At2g36410 – Expressed protein, Arabidopsis thaliana [AT2G36410]

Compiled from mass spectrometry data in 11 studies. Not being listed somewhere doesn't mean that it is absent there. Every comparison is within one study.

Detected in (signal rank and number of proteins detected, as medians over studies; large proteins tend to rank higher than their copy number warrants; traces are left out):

whole plant — #2000 of 7500 (2 studies, 1400 to 2600)
seedling — #2500 of 5700 (4 studies, 1800 to 2700)
leaf epidermis (Arabidopsis thaliana with Fusarium graminearum) — #2100 of 3600 (1 study)
leaf — #2600 of 4300 (1 study)
root — #4200 of 7600 (3 studies, 3400 to 4900)

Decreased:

10 mM KNO3 vs 1 mM KNO3, in anac mutant, in roots of 11-day-old Arabidopsis thaliana seedlings: 1.8x (n=3)
24 h white light vs 0 h (etiolated), in whole seedlings of Arabidopsis thaliana Col-0 grown 3 days in the dark: 2.2x (n=3)
72 h white light vs 0 h (etiolated), in whole seedlings of Arabidopsis thaliana Col-0 grown 3 days in the dark: 3.8x (n=3)
96 h white light vs 0 h (etiolated), in whole seedlings of Arabidopsis thaliana Col-0 grown 3 days in the dark: 3x (n=3)